## RDH13, Retinol dehydrogenase 13, Bos taurus

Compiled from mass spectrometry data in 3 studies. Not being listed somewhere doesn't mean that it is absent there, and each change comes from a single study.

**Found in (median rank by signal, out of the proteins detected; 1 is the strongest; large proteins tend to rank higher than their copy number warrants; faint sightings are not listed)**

- sperm; rank 900 of 1400 (1 study)
- kidney; rank 2700 of 5200 (1 study)

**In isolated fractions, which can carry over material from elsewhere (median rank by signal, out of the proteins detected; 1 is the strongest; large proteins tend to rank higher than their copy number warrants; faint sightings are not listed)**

- heart, mitochondria; rank 420 of 3500 (1 study)